Sus scrofa Superoxide dismutase [Cu-Zn] (SOD1)

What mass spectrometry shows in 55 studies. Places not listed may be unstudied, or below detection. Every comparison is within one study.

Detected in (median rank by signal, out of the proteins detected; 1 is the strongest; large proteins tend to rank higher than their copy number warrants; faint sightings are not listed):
* liver [#42 of 3700 (2 studies, 36 to 48)]
* duodenum [#46 of 3500 (1 study)]
* retina [#22 of 610 (3 studies, 10 to 59)]
* skeletal muscle [#30 of 780 (1 study)]
* adenohypophysis [#57 of 2600 (1 study)]
* jejunum [#83 of 3500 (1 study)]
* ileum [#85 of 3300 (1 study)]
* fermented sausage (Sus scrofa with Lactococcus lactis) [#65 of 1900 (1 study)]
* liver [#59 of 1500 (1 study)]
* pancreatic ductal organoids [#160 of 8300 (1 study)]
* peripheral blood mononuclear cells [#99 of 2800 (1 study)]
* caudate nucleus [#130 of 5100 (1 study)]
* cecum [#110 of 3500 (1 study)]
* oocytes [#79 of 1700 (1 study)]
* kidney [#130 of 3300 (1 study)]
* heart left ventricle [#120 of 2400 (2 studies, 72 to 170)]
* jejunum [#95 of 1300 (1 study)]
* endometrium [#210 of 5100 (1 study)]
* lung [#200 of 4200 (2 studies, 150 to 250)]
* lung [#170 of 2800 (2 studies, 79 to 260)]
* jejunum (Sus scrofa domesticus with Porcine epidemic diarrhea virus) [#120 of 1300 (1 study)]
* muscle satellite cells [#190 of 2700 (1 study)]
* lung lower lobe [#230 of 3200 (1 study)]
* pancreas [#330 of 6500 (2 studies, 190 to 470)]
* sperm [#170 of 1500 (2 studies, 110 to 230)]
* skeletal muscle [#180 of 1800 (4 studies, 130 to 190)]
* proximal colon [#270 of 3500 (1 study)]
* distal colon [#270 of 3200 (1 study)]
* lung upper lobe [#260 of 2900 (1 study)]
* airway leukocytes [#250 of 2400 (1 study)]
* triceps brachii muscle [#170 of 950 (1 study)]
* glomerulus [#230 of 1400 (1 study)]
* biceps femoris muscle [#190 of 910 (1 study)]
* cerebral cortex [#430 of 4600 (1 study)]
* heart [#270 of 1700 (3 studies, 220 to 460)]
* right atrium [#490 of 5200 (1 study)]
* stomach fundus [#360 of 2400 (1 study)]
* sperm [#310 of 1700 (1 study)]
* left atrium [#570 of 5200 (1 study)]
* skeletal muscle (thigh) [#360 of 1700 (1 study)]
* left ventricle [#620 of 5000 (1 study)]
* right ventricle [#630 of 5000 (1 study)]
* pituitary gland [#730 of 6400 (1 study)]
* IPEC-J2 cells (Sus scrofa with Salmonella enterica) [#420 of 2100 (1 study)]
* artery [#440 of 2100 (1 study)]
* skeletal muscle (upper arm) [#390 of 1600 (1 study)]
* heart [#370 of 1400 (1 study)]
* blood plasma [#340 of 1000 (1 study)]
* vocal fold [#420 of 1600 (1 study)]
* IPEC-J2 cells [#500 of 2000 (1 study)]
* bladder urothelium [#280 of 490 (1 study)]
* cerebrospinal fluid [#360 of 740 (1 study)]
* stomach pylorus [#810 of 3000 (1 study)]
* articular cartilage [#340 of 520 (1 study)]
* breast [#820 of 2200 (1 study)]
* anterior pituitary cells [#1500 of 6400 (1 study)]
* longissimus dorsi muscle [#1600 of 5100 (1 study)]
* granulosa cells [#1600 of 3700 (2 studies, 1200 to 1900)]

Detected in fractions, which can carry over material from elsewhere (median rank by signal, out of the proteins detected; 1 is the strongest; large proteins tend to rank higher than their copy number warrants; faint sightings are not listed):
* kidney, cytosol [#42 of 1600 (1 study)]
* liver, microsomes [#45 of 1000 (2 studies, 42 to 48)]
* liver, cytosol [#99 of 1300 (1 study)]
* seminal plasma, extracellular vesicles [#110 of 1500 (4 studies, 33 to 160)]
* wastewater, soluble fraction (Homo sapiens with Sus scrofa with Gallus gallus with Bos taurus with Rattus norvegicus with Mus musculus) [#110 of 620 (1 study)]
* artery, decellularized extracellular matrix [#530 of 2400 (1 study)]

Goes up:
* blood plasma of female Yorkshire pigs depleted of abundant proteins, 36 h into the experiment; abdominal sepsis with early APRV vs sham laparotomy: 2.2× (n=4)
* longissimus dorsi muscle of large-body Lijiang pigs; 6 months vs 0 months old, large-body Lijiang pigs: 1.8× (n=3)
* longissimus dorsi muscle of small-body Lijiang pigs; 6 months vs 0 months old, small-body Lijiang pigs: 2× (n=3)

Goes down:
* liver microsomes of Göttingen minipigs; postnatal day 3 vs adult: 1.9× (n=4)
* liver microsomes of Göttingen minipigs; postnatal day 1 vs adult: 1.8× (n=4)
* liver microsomes of Göttingen minipigs; gestational day 108 vs adult: 2.1× (n=4)
* decellularized extracellular matrix from pig vocal fold vs native vocal fold tissue of pig; decellularized vs native tissue: quantified only in Native vocal fold (n=6)